# Liver metabolites under intermittent fasting versus ad libitum feeding in Tbx3 knockout mice (HILIC, positive mode)

Mice with a Tbx3 knockout in the liver were kept on ad libitum feeding or switched to intermittent fasting for three weeks, and liver extracts were analysed by HILIC LC-MS in positive ion mode. Tbx3 is a transcription factor switched on by WNT signalling in hepatocytes near the central vein. The study implicates local WNT signalling in the hepatocyte proliferation triggered by intermittent fasting.

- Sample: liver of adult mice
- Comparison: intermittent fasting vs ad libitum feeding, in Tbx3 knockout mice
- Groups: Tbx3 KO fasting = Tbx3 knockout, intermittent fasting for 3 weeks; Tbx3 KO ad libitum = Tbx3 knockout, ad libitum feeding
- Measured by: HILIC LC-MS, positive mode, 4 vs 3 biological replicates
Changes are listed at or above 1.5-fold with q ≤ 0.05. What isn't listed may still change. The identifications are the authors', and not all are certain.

Of 163 compounds compared, 2 were higher and 4 lower in “Tbx3 KO fasting” than in “Tbx3 KO ad libitum”.

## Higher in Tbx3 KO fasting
- Putrescine; 2.6x, 4/4 agree, q=0.04
- Xanthosine; 2x, 4/4 agree, q=0.03

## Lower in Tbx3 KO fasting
- Adipoylcarnitine; 5.2x, 4/4 agree, q=0.01
- Ophthalmic acid; 5x, 4/4 agree, q=0.03
- N6,N6-Dimethyllysine; 3.3x, 4/4 agree, q=0.03
- Aspartic acid; 1.9x, 4/4 agree, q=0.04

Putrescine, a polyamine linked to cell growth, rises under fasting, while ophthalmic acid, adipoylcarnitine and N6,N6-dimethyllysine fall.